## TRIAP1, TP53-regulated inhibitor of apoptosis 1, Homo sapiens [O43715]

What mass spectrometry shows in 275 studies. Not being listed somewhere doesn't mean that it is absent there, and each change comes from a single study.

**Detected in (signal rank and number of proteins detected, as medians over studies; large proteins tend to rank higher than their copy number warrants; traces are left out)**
- pluripotent stem cells | no. 1200 of 5600 (1 study)
- neural progenitor cells | no. 1400 of 6700 (2 studies, 1200 to 1700)
- mobilized peripheral blood CD34+ cells | no. 1700 of 8300 (1 study)
- cardiac organoids | no. 1500 of 6600 (1 study)
- leukemic stem/progenitor cells | no. 1700 of 7800 (1 study)
- SK-N-BE(2) cells | no. 2000 of 7600 (1 study)
- peripheral blood leukocytes | no. 1500 of 4100 (1 study)
- double-positive cells | no. 1900 of 5800 (1 study)
- BeWo b30 cells | no. 1600 of 4000 (1 study)
- Flp-In 293 cells | no. 2300 of 7700 (1 study)
- BE(2)-C cells | no. 1500 of 3500 (1 study)
- KMS-34 cells | no. 1800 of 4700 (1 study)
- pancreatic cancer cells | no. 2200 of 6300 (1 study)
- endothelial colony forming cells | no. 2500 of 8300 (1 study)
- lymphoma cell lines | no. 2700 of 9100 (1 study)
- intestine | no. 1300 of 2200 (1 study)
- SK-N-BE(2)-C cells | no. 2000 of 4700 (1 study)
- LNCaP cells | no. 2300 of 6300 (3 studies, 1200 to 3100)
- SGBS preadipocytes | no. 1500 of 2600 (1 study)
- neurons | no. 2300 of 5800 (1 study)
- skin organoid epidermis | no. 2600 of 7100 (1 study)
- embryonic stem cells | no. 2600 of 7200 (3 studies, 1500 to 4200)
- HMC3 cells | no. 2800 of 8100 (2 studies, 2700 to 2800)
- OPM-2 cells | no. 2800 of 8100 (1 study)
- hepatocytes | no. 2100 of 4500 (1 study)
- PEO1 cells | no. 2500 of 6300 (1 study)
- RC-K8 cells | no. 2900 of 7800 (1 study)
- iPSC-derived cardiomyocytes | no. 3100 of 8800 (2 studies, 2700 to 3500)
- NBL-S cells | no. 2100 of 3900 (1 study)
- H460 cells | no. 2300 of 4800 (2 studies, 2100 to 2600)
- SIG-M5 cells | no. 2600 of 5800 (1 study)
- N/TERT-1 keratinocytes | no. 2800 of 6900 (1 study)
- HSMM-C3 cells | no. 2200 of 4100 (1 study)
- HEK293T cells (Homo sapiens with Severe acute respiratory syndrome coronavirus 2) | no. 2600 of 5200 (1 study)
- 293T cells | no. 2000 of 3200 (1 study)
- HEK293 Flp-In cells | no. 3300 of 8400 (1 study)
- induced pluripotent stem cells | no. 3200 of 7900 (5 studies, 1700 to 5400)
- RH36 cells | no. 2300 of 4300 (1 study)
- OVCAR-3 cells | no. 3400 of 8700 (2 studies, 3300 to 3400)
- pheochromocytoma cells | no. 2200 of 3600 (1 study)
- HT-1080 cells | no. 3400 of 8900 (1 study)
- U1 cells (Homo sapiens with Human immunodeficiency virus 1) | no. 3000 of 6400 (1 study)
- H9 embryonic stem cells | no. 2500 of 4600 (1 study)
- colorectal cancer organoid cells | no. 2600 of 4700 (2 studies, 1800 to 3300)
- proximal tubular epithelial cells | no. 3000 of 6400 (1 study)
- HEK293 cells | no. 3100 of 6900 (20 studies, middle half 2300 to 4200)
- PANC-1 cells | no. 3400 of 8200 (2 studies, 3100 to 3700)
- OV231 cells | no. 3200 of 7200 (1 study)
- ovarian tumor | no. 3600 of 8900 (1 study)
- breast tumor | no. 2600 of 4600 (1 study)
- iPSC-derived macrophages | no. 3700 of 9100 (1 study)
- acute myeloid leukemia cells | no. 2500 of 4300 (1 study)
- LP-1 cells | no. 3500 of 8100 (1 study)
- mammary xenograft tumor (Homo sapiens with Mus musculus) | no. 3500 of 8100 (1 study)
- MD55A3 cells | no. 3400 of 7700 (1 study)
- HEK293T cells | no. 3000 of 6100 (16 studies, middle half 2800 to 3500)
- gastric cancer cell lines | no. 3400 of 7500 (1 study)
- EBC-1 cells | no. 3300 of 7100 (1 study)
- 143B cells | no. 2600 of 4500 (1 study)
- aortic endothelial cells | no. 3700 of 8600 (1 study)
- low-grade serous ovarian carcinoma cell lines | no. 2900 of 5500 (1 study)
- monocyte-derived macrophages | no. 3100 of 6300 (2 studies, 2700 to 3600)
- HCT116 cells | no. 3600 of 8100 (4 studies, 2800 to 4000)
- lung endothelial cells | no. 3700 of 8500 (1 study)
- mesenchymal stem cells | no. 3400 of 7500 (1 study)
- iPSC-derived retinal pigment epithelium | no. 3500 of 7600 (1 study)
- MCF-7 cells | no. 3200 of 6200 (10 studies, middle half 2600 to 3600)
- BT-474 cells | no. 3600 of 8000 (2 studies, 3300 to 3900)
- bone marrow plasma cells | no. 2900 of 4900 (2 studies, 2000 to 3800)
- jejunal enterocytes | no. 3200 of 6200 (1 study)
- MCF7 and T47D cells | no. 3500 of 7400 (1 study)
- HEL cells | no. 3000 of 5500 (1 study)
- MAST109 cells | no. 3900 of 8700 (1 study)
- MM.1S cells | no. 3300 of 6400 (4 studies, 2400 to 5000)
- DLD-1 cells | no. 4000 of 9300 (2 studies, 2200 to 5800)
- iPSC-derived neuronal cells | no. 3700 of 7600 (1 study)
- Mast97 cells | no. 3900 of 8700 (1 study)
- MV4-11 cells | no. 3400 of 6700 (5 studies, 1500 to 4000)
- A549 cells (Homo sapiens with Simian adenovirus Y25 with Severe acute respiratory syndrome coronavirus 2) | no. 3400 of 6400 (1 study)
- U-937 cells | no. 3300 of 6100 (4 studies, 2600 to 4800)
- kidney endothelial cells | no. 3900 of 8500 (1 study)
- prostate cancer cells | no. 4200 of 9600 (1 study)
- OCI-AML2 cells | no. 3100 of 5200 (2 studies, 2500 to 3600)
- left ventricle | no. 2900 of 4700 (4 studies, 2600 to 5000)
- NB4 cells | no. 3000 of 4900 (2 studies, 2500 to 3500)
- Kasumi-1 cells | no. 3100 of 5200 (2 studies, 2100 to 4100)
- Huh7 cells | no. 3700 of 7400 (3 studies, 3300 to 5000)
- OCI-AML3 cells | no. 3400 of 6000 (1 study)
- Huh7 xenograft tumor (Homo sapiens with Mus musculus) | no. 2900 of 4400 (1 study)
- SD-1 cells | no. 3300 of 5700 (1 study)
- K562 cells | no. 3500 of 6400 (8 studies, middle half 2600 to 4300)
- MDA-MB-231 cells | no. 4000 of 8500 (4 studies, 3700 to 5100)
- melanoma cells | no. 3800 of 7400 (1 study)
- KCNR cells | no. 4100 of 8700 (1 study)
- NALM-6 cells | no. 4000 of 8100 (1 study)
- PC-3 cells | no. 3800 of 7600 (3 studies, 3100 to 5100)
- liver endothelial cells | no. 4000 of 8400 (1 study)
- SNU-C5 cells (Homo sapiens with Escherichia coli) | no. 4200 of 9100 (1 study)
- HAP1 cells | no. 3700 of 7000 (4 studies, 2900 to 4600)
- cardiac endothelial cells | no. 4100 of 8400 (1 study)
- HPAF-II cells | no. 3100 of 4900 (1 study)
- brain endothelial cells | no. 4100 of 8500 (1 study)
- U2OS cells | no. 4000 of 8000 (3 studies, 3700 to 4400)
- kidney tubulointerstitium | no. 3700 of 6800 (1 study)
- Ramos cells | no. 3300 of 5500 (2 studies, 2600 to 4100)
- PLB-985 cells | no. 3500 of 5900 (1 study)
- Jurkat cells | no. 3700 of 6700 (8 studies, middle half 3000 to 4200)
- blood outgrowth endothelial cells | no. 4100 of 8300 (1 study)
- SH-SY5Y cells | no. 3900 of 7500 (9 studies, middle half 3100 to 4300)
- SNU-C5 cells | no. 4100 of 8000 (1 study)
- OCI-Ly1 cells | no. 4100 of 7900 (1 study)
- HUVEC | no. 4200 of 8500 (3 studies, 3100 to 5300)
- HepG2 cells | no. 3900 of 7300 (9 studies, middle half 3000 to 4700)
- AML cells | no. 3600 of 6000 (1 study)
- esophagus | no. 3600 of 6000 (1 study)
- MRC-5 cells | no. 3600 of 5900 (1 study)
- GSC456 glioblastoma stem cells | no. 3900 of 7000 (1 study)
- brain microvascular endothelial cells | no. 3800 of 6500 (2 studies, 3600 to 4000)
- OCI-AML5 cells | no. 3700 of 5900 (1 study)
- iPSC-derived astrocytes | no. 3500 of 5200 (1 study)
- Merkel cell carcinoma xenograft tumor (Homo sapiens with Mus musculus) | no. 5000 of 11000 (1 study)
- aortic smooth muscle cells | no. 3500 of 5300 (1 study)
- right atrium | no. 3500 of 5200 (2 studies, 3400 to 3600)
- induced hepatocytes | no. 3700 of 5900 (1 study)
- OV81.2 cells | no. 4100 of 7200 (1 study)
- SW480 cells | no. 4200 of 7200 (2 studies, 3400 to 4900)
- colorectal tumor | no. 4900 of 10000 (1 study)
- umbilical vein endothelial cells | no. 3900 of 6200 (2 studies, 3700 to 4100)
- MRC-5 cells (Homo sapiens with Simian adenovirus Y25 with Severe acute respiratory syndrome coronavirus 2) | no. 3800 of 5900 (1 study)
- A549 cells | no. 3900 of 6400 (9 studies, middle half 3500 to 5200)
- MFM223 and MDA-MB-231 cells | no. 4100 of 6900 (1 study)
- A375 cells | no. 4100 of 6800 (3 studies, 3100 to 4900)
- RD cells | no. 4400 of 7700 (2 studies, 2600 to 6200)
- ME-1 cells | no. 3800 of 5800 (1 study)
- A-498 cells | no. 4300 of 7400 (1 study)
- CD34+ hematopoietic stem/progenitor cells | no. 4200 of 7000 (1 study)
- SUM159PT cells | no. 4200 of 6800 (2 studies, 3700 to 4600)
- EOL-1 cells | no. 3900 of 5900 (1 study)
- Mono-Mac-6 cells | no. 3900 of 6000 (1 study)
- A2780 cells | no. 4400 of 7600 (2 studies, 3900 to 4900)
- MCF10A cells | no. 4500 of 7800 (2 studies, 3700 to 5300)
- KG-1a cells | no. 3900 of 6000 (1 study)
- A375R cells | no. 3800 of 5600 (1 study)
- MOLM-13 cells | no. 4500 of 7600 (2 studies, 4000 to 5000)
- MelJuSo cells | no. 4200 of 6700 (1 study)
- DKFZ-BT66 cells | no. 3900 of 5700 (1 study)
- cervical squamous cell carcinoma cells | no. 4100 of 6300 (1 study)
- 1BR3-hTERT cells | no. 4400 of 7400 (1 study)
- GP2d cells | no. 4100 of 6200 (1 study)
- MM6 cells | no. 4000 of 5900 (1 study)
- head and neck squamous cell carcinoma tumor | no. 5000 of 9200 (1 study)
- UT-7 cells | no. 4000 of 5900 (1 study)
- TEX cells | no. 4300 of 6800 (1 study)
- ML-2 cells | no. 4000 of 5800 (1 study)
- bone marrow mesenchymal stromal cells | no. 4000 of 5800 (1 study)
- organotypic epidermis | no. 4300 of 6700 (1 study)
- liver | no. 4600 of 7500 (2 studies, 3700 to 5500)
- KG-1 cells | no. 4200 of 6000 (1 study)
- fibroblasts | no. 4400 of 6800 (1 study)
- ovarian clear cell carcinoma cells | no. 4200 of 6100 (1 study)
- T-ALL cells | no. 4700 of 7500 (1 study)
- DAOY cells | no. 4500 of 7000 (1 study)
- MEG-01 cells | no. 4700 of 7400 (1 study)
- HT-29 cells | no. 5300 of 9400 (2 studies, 4500 to 6000)
- EA.hy926 cells | no. 4900 of 7900 (2 studies, 3700 to 6100)
- hTERT RPE-1 cells | no. 4700 of 7100 (1 study)
- HFFF2 cells | no. 4500 of 6700 (1 study)
- ARPE-19 cells | no. 5100 of 8300 (1 study)
- A549 cells (Homo sapiens with Influenza A virus) | no. 5200 of 8800 (2 studies)
- jejunal enteroids | no. 4600 of 6700 (1 study)
- NCI-H929 cells | no. 5200 of 8500 (1 study)
- fibroblasts (Homo sapiens with Human betaherpesvirus 5) | no. 4700 of 6900 (1 study)
- cancer cell lines | no. 4900 of 7300 (1 study)
- LS180 cells | no. 6100 of 11000 (1 study)
- Ewing sarcoma cells | no. 5000 of 7300 (1 study)
- MEL202 R625G-DEG cells | no. 5300 of 7900 (1 study)
- kidney tubular epithelial cells | no. 5800 of 9200 (1 study)
- LS1034 cells | no. 5400 of 7900 (1 study)
- lentoid bodies | no. 5900 of 8700 (1 study)
- HaCaT cells | no. 5800 of 8400 (3 studies, 4600 to 6400)

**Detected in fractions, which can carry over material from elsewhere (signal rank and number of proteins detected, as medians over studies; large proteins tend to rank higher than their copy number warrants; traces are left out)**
- HEK293T cells, mitochondria | no. 610 of 2800 (1 study)
- HEK293 cells, mitochondria | no. 830 of 4800 (2 studies, 800 to 860)

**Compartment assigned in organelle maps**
- mitochondrion | Flp-In 293 cells, MRC-5 cells, fibroblasts, U2OS cells, HEK293 cells, THP-1 cells, A549 cells
- nucleosol (UniProt gives mitochondrion) | HCC827 cells, MCF7 cells, NCI-H322 cells

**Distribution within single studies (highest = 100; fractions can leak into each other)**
- LCC2 cells 100, MCF7 cells 82, SK-BR-3 cells 64, HCC1954 cells 61, down to HCC70 cells 40
- CAL-51 cells 100, HCC1419 cells 98, T47D cells 90, MCF7 cells 86, down to BT-20 cells 46
- SIG-M5 cells 100, OCI-AML3 cells 61, SD-1 cells 60, MV4-11 cells 55, down to SKM-1 cells 15
- Kasumi-10 cells 100, TALL-104 cells 91, MN-60 cells 89, NALM-6 cells 87, down to HPB-ALL cells 39
- HEK293T cells 100, Jurkat cells 76, SK-N-AS cells 31, CAL-33 cells 17

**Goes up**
- 6 Gy irradiation (48 h) vs untreated, in PBRM1 knockout cells, in human 1BR3-hTERT immortalized fibroblasts: 2.3× (n=2)
- 3D culture vs 2D adherent culture, control shGFP cells, in human A673 Ewing sarcoma cells: 1.5× (n=3)
- EBV infection (4 days) vs uninfected, in primary B cells isolated from human peripheral blood and cultured: 1.5× (n=3)
- EBV infection (7 days) vs uninfected, in primary B cells isolated from human peripheral blood and cultured: 1.5× (n=3)
- directed maturation protocol vs serum-free protocol, in human pluripotent stem cell-derived cardiac organoids: 1.8× (n=4)
- Plasmax vs DMEM culture medium, in human CRL-1620 brain cancer cells: quantified only in Plasmax (n=3)
- Plasmax vs EMEM culture medium, in human CRL-1620 brain cancer cells: quantified only in Plasmax (n=3)
- MG132 (from 2 h after infection) vs no MG132, in vaccinia virus infection at 12 h, in human HFFF-TERT fibroblasts: 1.5× (n=3)
- iPSC 201B7 vs parental dermal fibroblasts, in human induced pluripotent stem cells 201B7 vs human dermal fibroblasts HDF1388 in culture: 2.1× (n=3)
- day 17 of differentiation vs day 0 iPSCs, in human Ff-I01 iPSCs differentiated into hepatocyte-like cells in 2D culture: 1.9× (n=2)
- talazoparib (50 nM, 48 h) vs DMSO, in human MEL202 uveal melanoma cells with SF3B1 R625G mutation: 1.3× (n=3)
- differentiation for 10 days vs undifferentiated, wild type, in human SH-SY5Y neuroblastoma cells: 3× (n=3)
- Nutlin-3a (24 h) vs DMSO, in parental cells, in human U2OS osteosarcoma cells: 1.8× (n=10)
- Nutlin-3a (24 h) vs DMSO, in RFX7 knock-out cells, in human U2OS osteosarcoma cells: 1.5× (n=10)

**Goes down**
- LPS (24 h) vs untreated, in differentiated polarized monolayers of human ARPE-19 cells: 1.3× (n=3)
- 3D culture vs 2D culture, in human C3A hepatocellular carcinoma cells: 2.3× (n=3)
- WEHI-092 (10 µM, 6 h) vs DMSO, in human DLD-1 colorectal cancer cells: 2.2× (n=5)
- WEHI-092 (6 h) vs DMSO, in human DLD-1 colorectal adenocarcinoma cells: 2.2× (n=5)
- polychromatophilic stage vs late basophilic stage, in FACS-sorted erythroid cells from in vitro differentiation of human CD34+ hematopoietic stem and progenitor cells: 1.6× (n=4)
- gefitinib-resistant HCC827/GR vs parental HCC827, in human HCC827 lung adenocarcinoma cells: 1.8× (n=3)
- KRAS G13D vs wild-type KRAS expression, in human HEK293 Flp-In T-REx cells with tetracycline-induced KRAS-APEX2 fusion: 1.8× (n=3)
- GTPBP8 knockout vs wild type, in mitochondria isolated from human HEK293 cells: 2.2× (n=3)
- COX6B1 knockout vs wild type, in human HEK293 cells: 1.5× (n=3)
- hypoxia (1% O2, 1 week) vs normoxia (21% O2), in human HEK293 wild-type cells: 3.2× (n=3)
- 10-fold excess cysteine vs complete medium (24 h), in human HEK293T cells: 1.6× (n=4)
- MG132 vs DMSO in complete medium, in human HEK293T cells: 2.2× (n=4)
- MLN4924 vs DMSO in complete medium, in human HEK293T cells: 2× (n=4)
- MG132 vs DMSO in cysteine-free medium, in human HEK293T cells: 2.4× (n=4)
- MLN4924 vs DMSO in cysteine-free medium, in human HEK293T cells: 1.7× (n=4)
- elesclomol with CuCl2 vs vehicle (DMSO), in human HT-1080 fibrosarcoma cells: 1.5× (n=3)
- RSL3 vs vehicle (DMSO), in human HT-1080 fibrosarcoma cells: 1.5× (n=3)
- ATP6V1E1 knockdown vs non-targeting control, in lysosomes isolated by Lyso-IP from human K562 CRISPRi cells (total lysosomal extract): 1.5× (n=3)
- 10-fold excess cysteine vs complete medium (24 h), in human K562 cells: 1.7× (n=4)
- compound T (48 h) vs DMSO, in human LNCaP cells: 2.7× (n=3)
- day 15 of differentiation vs day 0, wild type, in human LUHMES cells differentiated towards neurons in culture: 3× (n=3)
- cisplatin-resistant vs cisplatin-sensitive, in human MDA-MB-231 triple-negative breast cancer cells: 2× (n=3)
- palbociclib (7 days) vs DMSO, in serum-containing medium, in human MDA-MB-231 breast cancer cells: 1.3× (n=2)
- dexamethasone plus spironolactone 10 µM vs solvent control, in human MM1.S multiple myeloma cells: 1.8× (n=4)
- ONECUT2 induction with doxycycline vs uninduced, in human NCI-H510 small cell lung cancer cells with doxycycline-inducible ONECUT2: 1.8× (n=4)
- day 8 vs day 0 of neuronal induction, 2D culture, in human ReNcell neural stem cells differentiated into neurons: 1.4× (n=2)
- day 18 vs day 0 of neuronal induction, 3D culture, in human ReNcell neural stem cells differentiated into neurons: 2.1× (n=2)
- 2 days after wounding vs 1 day after wounding, in full-thickness skin biopsies from leg wounds of healthy older adults: 1.6× (n=14)
- 7 days after wounding vs 1 day after wounding, in full-thickness skin biopsies from leg wounds of healthy older adults: 1.8× (n=14)
- VZV infection (48 h) vs uninfected, in human SK-N-BE2 neuroblastoma cells: 1.7× (n=12)
- 500 nM decitabine vs untreated, in human SKOV3-IP1 ovarian cancer cells: 2.7× (n=3)
- Semliki Forest virus infection vs mock, in human THP-1 cells: 18× (n=4)
- DON vs untreated, in human U1 promonocytic cells latently infected with HIV-1: 1.5× (n=3)
- DON plus prostratin vs untreated, in human U1 promonocytic cells latently infected with HIV-1: 1.6× (n=3)
- temozolomide for 6 days vs untreated, in human U251 glioblastoma cells under continuous temozolomide treatment: 2.5× (n=5)
- DON vs untreated, in human U937 promonocytic cells: 1.6× (n=3)
- DON plus prostratin vs untreated, in human U937 promonocytic cells: 1.7× (n=3)

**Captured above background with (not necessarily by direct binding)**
- PHB2-BirA*-Flag pull-down vs BirA*-Flag alone, in streptavidin pull-downs from human cultured cells expressing BirA*-Flag fusions: 5× (n=3)
- TOMM22-FLAG pull-down vs empty vector pull-down, both after tBu-PhoX crosslinking, in anti-FLAG pull-downs from mitochondria of human HEK293T cells: 2.7× (n=5)
- 3D spheres enriched for cancer stem cells vs adherent 2D culture, in primary high-grade serous ovarian cancer cells derived from patient ascites and cultured ex vivo: 1.8× (n=10)

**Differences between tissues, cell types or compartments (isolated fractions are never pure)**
- membrane/organelle fraction vs cytosol, resting cells, in Homo sapiens CD4+ T cells: 4.9× higher (n=3)
- immortalized HCMEC/D3 cells vs primary HBMVEC, in Homo sapiens: 2.6× lower (n=3)
- hSYN1::dTomato+ neurons vs SOX2::EGFP+ progenitors at day 40, in Homo sapiens: 1.3× lower (n=3)
- hSYN1::dTomato+ neurons vs SOX2::EGFP+ progenitors at day 90, in Homo sapiens: 1.4× higher (n=3)

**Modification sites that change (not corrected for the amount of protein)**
- K26 acetylation (O43715): HDAC3 knockout with catalytically inactive HDAC3 vs wild type, in human HAP1 cells: 1.7× lower (n=3)
- K42 acetylation (O43715): HDAC3 knockout with catalytically inactive HDAC3 vs wild type, in human HAP1 cells: 1.6× lower (n=3)